# Saccharomyces cerevisiae AIP1 – Actin-interacting protein 1

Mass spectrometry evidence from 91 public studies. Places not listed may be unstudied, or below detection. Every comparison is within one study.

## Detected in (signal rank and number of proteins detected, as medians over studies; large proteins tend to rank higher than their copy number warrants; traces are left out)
- cultured cells  #560 of 3000 (85 studies, middle half 440 to 760)
- meiotic cells  #550 of 2600 (1 study)
- colonies  #680 of 2500 (1 study)

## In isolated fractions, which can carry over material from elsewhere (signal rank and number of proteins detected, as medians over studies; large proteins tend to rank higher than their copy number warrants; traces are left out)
- cultured cells, soluble fraction  #310 of 2700 (3 studies, 270 to 630)
- cultured cells, cytosol  #560 of 2600 (1 study)

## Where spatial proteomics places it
- actin-associated  yeast cells
- actin cytoskeleton  yeast cells

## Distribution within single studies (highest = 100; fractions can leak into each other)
- fractions of cultured cells: whole 100, crude membranes 15, carbonate-washed membranes 8, ER membranes, Rtn1 immunoisolation 4
- fractions of cultured cells: 50 kDa filter retentate 100, 100 kDa filter retentate 69, 30 kDa filter retentate 15
- fractions of cultured cells: cytosol 100, 3,000 g pellet 27, 1,000 g pellet 25, 12,000 g pellet 21, down to 78,000 g pellet 1

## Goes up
- wild-type Saccharomyces cerevisiae cells grown in SCD medium; tunicamycin (4 h) vs untreated: 1.9x (n=4)
- Saccharomyces cerevisiae cells; 37 °C for 60 min vs 25 °C, Hsf1-depleted Msn2/4-deleted cells: 2.9x (n=3)
- Saccharomyces cerevisiae cells; Hsf1 depletion with Msn2/Msn4 deletion vs wild type, at 37 °C for 60 min: 2.3x (n=3)
- Saccharomyces cerevisiae anchor-away strain cells; 42 °C for 30 min vs 25 °C, Hsf1-depleted Msn2/4-deleted cells: 2.4x (n=3)
- Saccharomyces cerevisiae BY4741 cells grown in YPD; 41°C for 4 h vs 25°C, in wild-type: 1.6x (n=3)
- clarified lysate of Saccharomyces cerevisiae BY4742 cells from log-phase culture; desiccated and rehydrated soluble fraction vs total lysate: 2.1x (n=3)
- whole-cell homogenate of Saccharomyces cerevisiae (strain SSY122) cells grown in SCD medium; 8 mM DTT (2 h) vs untreated: 1.8x (n=3)
- whole-cell homogenate of Saccharomyces cerevisiae (strain SSY122) cells grown in SCD medium; 2 ug/ml tunicamycin (3 h) vs untreated: 1.7x (n=3)
- Saccharomyces cerevisiae cells; ethanol vs glucose as carbon source, wild type: 1.7x (n=4)
- haploid Saccharomyces cerevisiae cells grown in SCD medium; prior heat shock vs no heat shock, 1 h glucose starvation: 2.2x (n=4)
- haploid Saccharomyces cerevisiae cells grown in SCD medium; prior heat shock vs no heat shock, 20 h glucose starvation: 1.8x (n=4)
- haploid Saccharomyces cerevisiae cells grown in SCD medium; prior heat shock vs no heat shock, 1 h glucose starvation with antimycin A: 1.7x (n=4)
- mitochondria isolated from Saccharomyces cerevisiae YPH499 cells; 37 °C vs 23 °C in wild type: 2.2x (n=4)

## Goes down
- sucrose gradient fractions of formaldehyde-crosslinked cytoplasmic extracts from Saccharomyces cerevisiae BY4741 cells; 0.45 mM H2O2 (15 min) vs untreated, monosome fraction: 2.6x (n=4)
- sucrose gradient fractions of formaldehyde-crosslinked cytoplasmic extracts from Saccharomyces cerevisiae BY4741 cells; 10 mM 3-AT (15 min) vs untreated, monosome fraction: 2.8x (n=4)
- whole cells of Saccharomyces cerevisiae strain BY4741; oleate vs glucose as carbon source: 1.5x (n=4)

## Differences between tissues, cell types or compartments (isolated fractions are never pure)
- Saccharomyces cerevisiae cells expressing Elo3 bait grown in SCD complete medium; Elo3-isolated ER membranes vs whole cell lysate: 4.7x lower (n=3)
- Saccharomyces cerevisiae cells expressing Rtn1 bait grown in SCD complete medium; Rtn1-isolated ER membranes vs whole cell lysate: 5.1x lower (n=3)